# Metabolites identified in Arabidopsis thaliana tt4-2 plants expressing kava styrylpyrone synthase 1

Kava (Piper methysticum) makes kavalactones, which are styrylpyrones built by styrylpyrone synthase. This type III polyketide synthase is related to chalcone synthase but forms a pyrone ring from a cinnamoyl-CoA starter and two malonyl-CoA units. Here kava styrylpyrone synthase 1 was expressed in the Arabidopsis tt4-2 mutant, which lacks chalcone synthase and so supplies unused phenylpropanoid starter units.

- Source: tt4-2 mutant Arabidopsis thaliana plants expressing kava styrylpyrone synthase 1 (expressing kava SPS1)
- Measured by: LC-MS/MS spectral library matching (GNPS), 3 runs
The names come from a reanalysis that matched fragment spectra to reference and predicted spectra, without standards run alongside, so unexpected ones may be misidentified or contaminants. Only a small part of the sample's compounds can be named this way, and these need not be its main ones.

7-Methylsulfinylheptyl isothiocyanate: found in 3 of 3 runs; Agmatine: found in 3 of 3 runs; Arginine: found in 3 of 3 runs; Aspartic acid: found in 3 of 3 runs; Citric acid: found in 3 of 3 runs; Glutamic acid: found in 3 of 3 runs; Glutamine: found in 3 of 3 runs; Loliolide: found in 3 of 3 runs; Methionine: found in 3 of 3 runs; N-Acetyltryptophan: found in 3 of 3 runs; Pantothenic acid: found in 3 of 3 runs; Sinapic acid: found in 3 of 3 runs.
Spermidine: found in 3 of 3 runs; Spermine: found in 3 of 3 runs; Sulforaphane: found in 3 of 3 runs; Syringaldehyde: found in 3 of 3 runs; Syringic acid: found in 3 of 3 runs; Tyrosine: found in 3 of 3 runs; Asp-Phe: found in 2 of 3 runs; Asparaginyl-phenylalanine: found in 2 of 3 runs; Dihydroactinidiolide: found in 2 of 3 runs; Indole-3-carboxylic acid: found in 2 of 3 runs; Proline: found in 2 of 3 runs; Sinapoyl malate: found in 2 of 3 runs.

Dihydrokaempferol is not among the matches, consistent with a synthase that does not make chalcones. None of the library-matched names is a styrylpyrone, which may reflect limited library coverage of these compounds. Syringic acid and syringaldehyde, which are phenylpropanoid-derived, appear alongside sinapic acid.